**Leucine-rich repeat-containing protein 57 (Lrrc57) in Mus musculus**

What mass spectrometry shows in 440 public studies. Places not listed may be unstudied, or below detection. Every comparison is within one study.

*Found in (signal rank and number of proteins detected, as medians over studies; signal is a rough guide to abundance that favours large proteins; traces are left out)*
* subcutaneous adipose tissue: #600 of 8700 (1 study)
* liver sinusoidal endothelial cells: #830 of 6500 (1 study)
* dentate gyrus: #810 of 3800 (2 studies, 670 to 940)
* prefrontal cortex: #990 of 5600 (4 studies, 780 to 1400)
* late 2-cell embryo: #1000 of 5200 (2 studies, 940 to 1100)
* late 1-cell embryo: #1200 of 5200 (2 studies, 1100 to 1200)
* frontal cortex: #1200 of 5400 (2 studies, 1000 to 1400)
* glomeruli: #1700 of 9700 (1 study)
* sciatic nerve: #1400 of 6700 (4 studies, 1300 to 2100)
* thalamus: #1600 of 8800 (1 study)
* nucleus accumbens: #1100 of 3600 (2 studies, 820 to 1300)
* 4-cell embryo: #1100 of 3300 (2 studies, 960 to 1200)
* brain: #1500 of 5400 (39 studies, middle half 1300 to 1800)
* cerebral cortex: #1400 of 4800 (14 studies, middle half 1200 to 1700)
* MII oocytes: #1500 of 5200 (3 studies, 1200 to 1500)
* olfactory bulb: #1500 of 5200 (2 studies, 1200 to 1700)
* striatum: #1500 of 5400 (8 studies, middle half 1300 to 1800)
* embryo head: #1800 of 7400 (1 study)
* astrocytes: #1700 of 6800 (2 studies, 1300 to 2200)
* visceral adipose tissue: #1700 of 6400 (2 studies, 660 to 2700)
* brain endothelial cells: #1400 of 4300 (5 studies, 1200 to 1900)
* ventral tegmental area: #1200 of 3200 (1 study)
* forebrain: #1900 of 7600 (1 study)
* cortical cultures: #1400 of 4200 (1 study)
* oocytes and preimplantation embryos: #1100 of 2600 (1 study)
* lung: #1700 of 6000 (16 studies, middle half 1400 to 2500)
* corpus callosum: #1600 of 5100 (2 studies, 1200 to 2000)
* pancreatic islets: #1900 of 7200 (4 studies, 1600 to 2800)
* hippocampus: #1500 of 4300 (40 studies, middle half 1200 to 1700)
* B16-F10 cells: #1900 of 7400 (1 study)
* neural retina: #1800 of 6200 (2 studies, 1400 to 2200)
* hypothalamus: #1800 of 6200 (6 studies, 1500 to 2600)
* gonadal white adipocytes: #2000 of 7600 (1 study)
* 8-cell embryo: #1500 of 3900 (2 studies, 1400 to 1500)
* CGR8 cells: #1900 of 6000 (1 study)
* cortical astrocytes: #2000 of 6500 (1 study)
* hippocampal neurons: #2100 of 7300 (2 studies, 1800 to 2400)
* spinal cord: #1400 of 3400 (4 studies, 1100 to 2400)
* splenic red pulp macrophages: #2000 of 6400 (1 study)
* cortex: #1900 of 5400 (2 studies, 1800 to 2000)
* cerebellum: #1900 of 5500 (9 studies, middle half 1700 to 2000)
* dentate gyrus granule cell layer: #1600 of 3700 (1 study)
* embryonic cerebral cortex: #2100 of 6200 (2 studies, 1700 to 2500)
* alveolar macrophages: #1700 of 4000 (1 study)
* reticulocytes: #1200 of 2000 (1 study)
* morula: #1800 of 4300 (2 studies, 1400 to 2100)
* cultured hippocampal neurons: #1800 of 4400 (1 study)
* 2-cell embryo: #1200 of 1800 (2 studies, 920 to 1400)
* dorsal root ganglion: #2400 of 7900 (3 studies, 1600 to 2400)
* liver endothelial cells: #1700 of 4100 (1 study)
* cardiomyocytes: #2100 of 5800 (2 studies, 2000 to 2200)
* cultured microglia: #2300 of 7000 (1 study)
* right ventricle: #2000 of 4900 (3 studies, 1900 to 2600)
* hippocampal CA pyramidal cell layer: #1700 of 3800 (1 study)
* brown adipose tissue: #2100 of 5300 (6 studies, 770 to 2500)
* diaphragm: #2200 of 6100 (1 study)
* mast cells: #2300 of 6600 (1 study)
* peritoneal macrophages: #2400 of 6800 (1 study)
* sperm: #1900 of 4200 (3 studies, 1200 to 2200)
* C2C12 cells: #2300 of 6100 (2 studies, 1900 to 2600)
* glomerulus: #2300 of 6300 (3 studies, 1500 to 5500)
* left ventricle: #2000 of 4900 (4 studies, 1800 to 2300)
* quadriceps muscle: #2000 of 4700 (2 studies, 1400 to 2500)
* 1-cell embryo: #1300 of 2000 (2 studies, 1000 to 1600)
* oocytes: #2100 of 4800 (2 studies, 1200 to 3000)
* medial prefrontal cortex: #1500 of 2400 (1 study)
* testis: #2500 of 7200 (4 studies, 2200 to 4200)
* mini-oocytes: #2300 of 6000 (1 study)
* immortalized macrophages: #2100 of 4900 (1 study)
* midbrain: #2100 of 5100 (1 study)
* kidney glomerulus: #2800 of 8800 (1 study)
* retina: #2000 of 4500 (10 studies, middle half 1300 to 2200)
* cortical cultures (Mus musculus with Human alphaherpesvirus 1): #1900 of 4100 (1 study)
* subcutaneous white adipose tissue: #2400 of 6100 (3 studies, 2100 to 2900)
* Hoxb8 progenitor cells: #2100 of 4800 (1 study)
* spinal cord macrophages: #2800 of 8400 (1 study)
* epididymal white adipose tissue: #2300 of 5500 (4 studies, 1700 to 3100)
* lens fiber cells: #1500 of 2300 (1 study)
* inhibitory forebrain neurons: #1900 of 3800 (1 study)
* BV-2 cells: #2800 of 8100 (1 study)
* microglia: #2500 of 6100 (8 studies, middle half 2000 to 2900)
* primary neurons: #3100 of 9200 (1 study)
* circle of Willis: #2100 of 4000 (1 study)
* spinal cord stem cell cultures: #2300 of 4900 (1 study)
* tendon: #2000 of 3600 (1 study)
* lung fibroblasts: #2800 of 7100 (1 study)
* glomerular endothelial cells: #2100 of 4000 (1 study)
* pancreatic cancer organoids: #2400 of 5100 (1 study)
* muscle: #2000 of 3500 (2 studies, 1600 to 2400)
* thoracic aorta: #3000 of 7900 (1 study)
* right atrium: #2500 of 5500 (2 studies, 2200 to 2900)
* Hoxb8-derived macrophages: #2200 of 4300 (1 study)
* spleen: #3000 of 7500 (9 studies, middle half 2500 to 3400)
* submandibular gland: #2200 of 3900 (1 study)
* bone marrow-derived macrophages: #2800 of 6300 (6 studies, 2400 to 3900)
* podocytes: #2600 of 5500 (2 studies, 2200 to 3000)
* gastrocnemius muscle: #2300 of 4100 (3 studies, 2200 to 2600)
* left atrium: #2600 of 5300 (2 studies, 2200 to 2900)
* full-grown oocytes: #2300 of 4200 (1 study)
* gonadal adipose tissue: #2800 of 6400 (1 study)
* colon epithelial cells: #3100 of 7300 (2 studies, 2700 to 3500)
* bEnd.3 cells: #2700 of 5300 (2 studies, 1900 to 3400)
* preosteoclasts: #2800 of 5600 (1 study)
* pluripotent stem cells: #3100 of 7000 (1 study)
* fetal liver HSPCs: #2300 of 3800 (1 study)
* Hoxb8-derived neutrophils: #2300 of 3900 (1 study)
* jejunum: #3300 of 7600 (2 studies, 3200 to 3400)
* heart: #2500 of 4500 (18 studies, middle half 2200 to 2900)
* embryonic stem cells: #2700 of 5200 (19 studies, middle half 2100 to 3200)
* small intestine: #3200 of 6900 (1 study)
* aorta: #2600 of 4400 (3 studies, 2200 to 2800)
* calvarial osteoblasts: #2700 of 4800 (1 study)
* paw skin: #3200 of 6900 (2 studies, 2800 to 3600)
* mesangial cells: #2300 of 3500 (1 study)
* skeletal muscle: #2600 of 4600 (5 studies, 1100 to 3900)
* sublingual gland: #2400 of 3900 (1 study)
* macrophages: #2900 of 5500 (2 studies, 2500 to 3300)
* B cells: #3300 of 6800 (2 studies, 2400 to 4100)
* KP-1 cells: #2400 of 3600 (1 study)
* cortical neurons: #3100 of 6000 (5 studies, 2100 to 4000)
* hepatocytes: #3400 of 7100 (2 studies, 3000 to 3700)
* pancreas: #3500 of 7400 (2 studies, 3200 to 3700)
* hepatoma cells: #3700 of 8600 (1 study)
* B16 cells: #3000 of 5600 (1 study)
* kidney: #3200 of 6000 (13 studies, middle half 2300 to 3700)
* lymph node T cells: #3400 of 7000 (1 study)
* cardiac outflow tract: #3200 of 6200 (1 study)
* KPK cells: #2500 of 3700 (1 study)
* N9 microglia: #3300 of 6300 (1 study)
* lung neutrophils: #2700 of 4200 (1 study)
* MH22a cells: #3300 of 6300 (1 study)
* lung adenocarcinoma cells: #3100 of 5500 (1 study)
* Ba/F3 cells: #3200 of 5700 (1 study)
* LLC cells: #3100 of 5500 (1 study)
* blastocyst: #2800 of 4400 (3 studies, 2300 to 2800)
* stomach: #3700 of 7700 (3 studies, 3000 to 4400)
* neocortex: #3000 of 5100 (1 study)
* liver: #3200 of 5700 (43 studies, middle half 2900 to 3600)
* skin fibroblasts: #3100 of 5400 (1 study)
* heart left ventricle: #2900 of 4700 (2 studies, 2300 to 3500)
* soleus muscle: #3000 of 4900 (4 studies, 2600 to 3100)
* bone marrow: #3700 of 7600 (2 studies, 3700 to 3800)
* adipose tissue: #3500 of 6500 (1 study)
* Th2 cells: #3700 of 7200 (1 study)
* intestine: #3800 of 7800 (2 studies, 3300 to 4400)
* colon: #4100 of 8800 (3 studies, 3800 to 4400)
* cytotoxic T cells: #3500 of 6600 (5 studies, 3300 to 4100)
* colon epithelium (Mus musculus with Citrobacter rodentium): #3500 of 6300 (1 study)
* T-cell blasts: #2800 of 4100 (1 study)
* gastric epithelial cells: #2900 of 4400 (1 study)
* gastruloids: #3100 of 5000 (1 study)
* T cells: #3800 of 7400 (1 study)
* muscle stem cells: #3500 of 5900 (2 studies, 2800 to 4100)
* CD8+ T cells: #3800 of 7100 (7 studies, 2800 to 4700)
* immortalized bone marrow-derived macrophages: #3600 of 6300 (1 study)
* ovary: #4100 of 7900 (1 study)
* large intestine: #4000 of 7300 (1 study)
* Neuro-2a cells: #3900 of 7200 (2 studies, 2700 to 5200)
* NSC-34 cells: #3700 of 6300 (1 study)
* small cell lung cancer cells: #3600 of 5700 (1 study)
* embryonic fibroblasts: #4000 of 6900 (10 studies, middle half 3200 to 4400)
* mammary xenograft tumor (Homo sapiens with Mus musculus): #4400 of 8300 (1 study)
* MIN6 cells: #4500 of 8300 (1 study)
* IMG microglial cells: #4300 of 7700 (2 studies, 4300 to 4400)
* activated B cells: #4400 of 7800 (2 studies, 4300 to 4400)
* kidney tubules: #4000 of 6600 (1 study)
* fibroblasts: #4500 of 7900 (1 study)
* CD4+ T cells: #4400 of 7500 (2 studies, 4200 to 4600)
* anterior presomitic mesoderm: #4400 of 7500 (1 study)
* posterior presomitic mesoderm: #4500 of 7400 (1 study)
* somites: #4500 of 7500 (1 study)
* forearm bone: #4200 of 6400 (1 study)
* ML-1 cells: #4500 of 7000 (1 study)
* NIH-3T3 cells: #4500 of 6800 (1 study)
* bone marrow inflammatory monocytes: #4500 of 6700 (1 study)
* hematopoietic progenitor cells: #4600 of 6600 (1 study)
* intestinal epithelial cells: #4900 of 7300 (1 study)
* blood progenitor cells: #5300 of 8300 (1 study)
* hippocampal graft (Homo sapiens with Mus musculus): #5200 of 7600 (1 study)
* Hepa 1-6 cells: #5300 of 7800 (1 study)

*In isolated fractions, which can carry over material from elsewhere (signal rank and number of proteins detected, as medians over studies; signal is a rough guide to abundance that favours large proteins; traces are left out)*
* brain, myelin: #200 of 1300 (2 studies, 110 to 280)
* brain and spinal cord, myelin: #540 of 4400 (1 study)
* brain, synaptic vesicles: #630 of 3100 (1 study)
* brain microvessels, microvascular fragments: #1100 of 9100 (1 study)
* hippocampus, synaptosomes: #820 of 4900 (4 studies, 570 to 1300)
* spinal cord, insoluble fraction: #750 of 3800 (1 study)
* cerebral cortex, synaptosomes: #1000 of 6400 (2 studies, 790 to 1200)
* lung, extracellular vesicles: #680 of 2600 (1 study)
* hippocampus, P2 membrane fraction: #760 of 2900 (1 study)
* T-cell blasts, exosomes: #900 of 3500 (1 study)
* brain, extracellular vesicles: #950 of 3700 (1 study)
* T-cell blasts, T-cell immunological synaptosomes: #920 of 3300 (1 study)
* striatum, synaptosomes: #1500 of 7800 (1 study)
* dermal microvascular endothelial cells, extracellular vesicles: #980 of 3300 (1 study)
* brain, membranes: #1100 of 4000 (2 studies, 920 to 1300)
* C2C12 cells, cytoplasm: #2000 of 6900 (1 study)
* cerebral cortex, synaptoneurosomes: #2300 of 8600 (1 study)
* lung, nuclear extract: #2200 of 7400 (1 study)

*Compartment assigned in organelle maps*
* plasma membrane: E14TG2a cells

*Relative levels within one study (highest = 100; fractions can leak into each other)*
* brain 100, liver 34, kidney 31
* 4-cell embryo 100, late 2-cell embryo 97, late 1-cell embryo 93, 8-cell embryo 84, down to blastocyst 46
* brain 100, liver 33, kidney 31
* brain 100, lung 80, gonadal adipose tissue 35, subcutaneous white adipose tissue 35, down to skeletal muscle 13
* sciatic nerve 100, dorsal spinal cord 88, dorsal root ganglion 47, paw skin 35
* fractions of neural stem cells: whole 100, nucleus 51, cytosol 34
* fractions of 4T1 cells: small extracellular vesicles 100, large extracellular vesicles 58, motile vesicles 42, 2800 g pellet 36, down to blebbisomes 28

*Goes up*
* primary B cells from mouse lymph nodes | activated vs naive | 1.7-fold (n=3)
* splenic CD23+ B cells from mice, purified and stimulated in vitro | TLR9 ligand added vs none, in wild-type B cells stimulated with anti-IgM and anti-CD40 | 1.4-fold (n=4)
* splenic CD23+ B cells from mice, purified and stimulated in vitro | TLR9 ligand added vs none, in Rock1 knockout B cells stimulated with anti-IgM and anti-CD40 | 1.3-fold (n=4)
* brain of C57BL/6J mice | 4 weeks vs 1 week of age | 2.6-fold (n=9)
* CD8+ T cells from wild-type mice | CD3/CD28 stimulation for 48 h vs not stimulated, Foxk1 knockout | 1.9-fold (n=4)
* cerebellar synaptosomes of postnatal day 14 mice | Cstb knockout vs wild type | 1.8-fold (n=5)
* cultured mouse cells with mutant ZNG1 vs cultured mouse cells with wild-type ZNG1 | ZNG1 mutant vs wild type, both with Beng50 | 1.7-fold (n=4)
* mouse embryonic fibroblasts and early iPSC colonies during reprogramming with Yamanaka factors | day 3 vs day 0 of reprogramming, wild-type | 2.3-fold (n=3)
* gastrocnemius muscle of adult male mice | COX10 knockout vs wild type | 2.5-fold (n=3)
* mini-gut organoids grown from mouse Lgr5+ intestinal stem cells in Matrigel | differentiated enterocyte-like state (Wnt inhibition with IWP-2) vs crypt-like state (Wnt stimulation with CHIR99021) | quantified only in differentiated (n=3)
* mini-gut organoids grown in Matrigel from mouse Lgr5+ intestinal stem cells | differentiated (Wnt inhibition, IWP-2) vs crypt-like (Wnt stimulation, CHIR99021) | quantified only in Differentiated (n=3)
* kidney of adult male C57Bl6 mice | 30% caloric restriction vs ad libitum feeding, both with vehicle | quantified only in restriction + vehicle (n=5)
* lung of adult male C57BL/6 mice | LPS plus insulin vs saline control | quantified only in LPS + insulin (n=3)
* quiescent primary lung fibroblasts from mice, grown to confluence in culture | 450 mOsm/l medium vs 350 mOsm/l control, both at 37 °C | 1.4-fold (n=2)
* cultured primary mouse mast cells | IL-4 vs untreated | 1.6-fold (n=4)
* cultured primary mouse mast cells | IgE and IL-4 vs untreated | 2.2-fold (n=4)
* cultured primary mouse mast cells | IgE, IL-4 and IL-33 vs untreated | 1.8-fold (n=4)
* oocyte-like cells (mini-oocytes) induced in culture from mouse embryonic stem cells vs fully grown oocytes collected from ovaries of mice | 8F mini-oocytes (day 21) vs in vivo fully grown oocytes | 2-fold (n=3)
* mouse NIH-3T3 fibroblasts | valinomycin vs vehicle | 1.9-fold (n=3)

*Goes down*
* 20,000×g organelle pellet of bone marrow-derived macrophages from mice | Spg11 knockout vs wild type, both after LPS priming and intracellular LPS | 1.6-fold (n=4)
* decellularized extracellular matrix of colon from mice | DSS colitis day 10 vs healthy | 2.4-fold (n=5)
* decellularized extracellular matrix of colon from mice | DSS colitis day 38 vs healthy | 3.3-fold (n=5)
* decellularized extracellular matrix of colon from mice | DSS colitis day 80 vs healthy | 3.2-fold (n=5)
* EpCAM+ colonic epithelial cells sorted from distal colon of C57BL/6 mice | CRM12 C. rodentium-attached cells (6 dpi) vs uninfected | 1.4-fold (n=3)
* mouse embryonic fibroblasts and early iPSC colonies during reprogramming with Yamanaka factors | CYLD-deficient vs wild-type, day 3 of reprogramming | 1.8-fold (n=3)
* mouse embryonic fibroblasts and early iPSC colonies during reprogramming with Yamanaka factors | CYLD-deficient vs wild-type, day 4 of reprogramming | 1.9-fold (n=3)
* mouse embryonic stem cells (E14TG2a) differentiated towards epiblast-like cells | 72 h of epiblast-like cell induction vs untreated | 2-fold (n=4)
* mouse embryonic stem cell-derived gastruloids | 120 h vs 0 h | 1.7-fold (n=3)
* mouse embryonic stem cell-derived gastruloids | 48 h vs 0 h | 2.3-fold (n=3)
* mouse embryonic stem cell-derived gastruloids | 72 h vs 0 h | 2.1-fold (n=3)
* mouse embryonic stem cell-derived gastruloids | 96 h vs 0 h | 3.3-fold (n=3)
* medium conditioned for 24 h by gonadal white adipose tissue adipocytes from high-fat-diet-fed mice | medium from Atg7 knockout adipocytes vs medium from wild type adipocytes, both on high-fat diet | 1.6-fold (n=4)
* immortalized mouse macrophages with CRISPR MARCKS knockout | LPS (24 h) vs untreated, in MARCKS knockout cells | 1.6-fold (n=3)
* intestinal epithelial cells isolated from the colon of mice | wild-type Citrobacter rodentium infection vs uninfected | 1.4-fold (n=2)
* lung tissue of mice | bleomycin vs saline, in Vcan heterozygous mice | 2.3-fold (n=3)
* quiescent primary lung fibroblasts from mice, grown to confluence in culture | 32 °C vs 37 °C, both in 350 mOsm/l medium | 1.3-fold (n=2)
* CD11b-positive microglia isolated from cerebrum of mice | APP NL-G-F knock-in vs wild type, 12 months old | 1.6-fold (n=3)
* laser-microdissected type I fibers of soleus and tibialis anterior muscle from mice | homozygous R349P desmin knock-in vs wild type, type I fibers | 6.9-fold (n=3)
* laser-microdissected type IIa fibers of soleus and tibialis anterior muscle from mice | homozygous R349P desmin knock-in vs wild type, type IIa fibers | 2.9-fold (n=3)
* testes of adult mice | Mov10l1 conditional knockout vs littermate control | 2.1-fold (n=5)

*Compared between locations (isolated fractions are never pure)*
* extracellular vesicles from mouse 4T1 breast cancer cells | MoVes vs small EVs | 2.1-fold lower (n=3)
* extracellular vesicles from mouse 4T1 breast cancer cells | MoVes vs large EVs | 1.6-fold lower (n=3)
* Mus musculus | cerebellum vs frontal cortex | 1.5-fold lower (n=8)
* Mus musculus | dorsal spinal cord vs dorsal root ganglia | 1.8-fold higher (n=6)
* FACS-sorted cells from mouse embryonic stem cell-derived gastruloids | BFP-positive vs reporter-negative cells | 1.7-fold higher (n=3)
* Mus musculus | kidney vs brain | 3.2-fold lower (n=2)
* Mus musculus | kidney vs brain | 3.3-fold lower (n=2)
* heart tissue of mice | left atrium vs left ventricle | 1.6-fold lower (n=3)
* Mus musculus | liver vs brain | 3-fold lower (n=2)
* Mus musculus | liver vs brain | 3.1-fold lower (n=2)
* Mus musculus nuclear extract | lung vs liver, ZT7 | 3.6-fold higher (n=3)
* Mus musculus nuclear extract | lung vs liver, ZT10 | 2.6-fold higher (n=3)
* mouse neural stem cells | nucleus vs whole cell input | 2-fold lower (n=4)
* Mus musculus | outer nuclear layer vs photoreceptor segments, in control mice | 2.2-fold lower (n=6)
* Mus musculus T-cell blasts | TIS vs parental cell lysate | 13-fold higher (n=3)
* Mus musculus T-cell blasts | exosomes vs parental cell lysate | 8.6-fold higher (n=3)
* Mus musculus T-cell blasts | TIS vs parental cell lysate | 14-fold higher (n=3)
* Mus musculus T-cell blasts | exosomes vs parental cell lysate | 16-fold higher (n=3)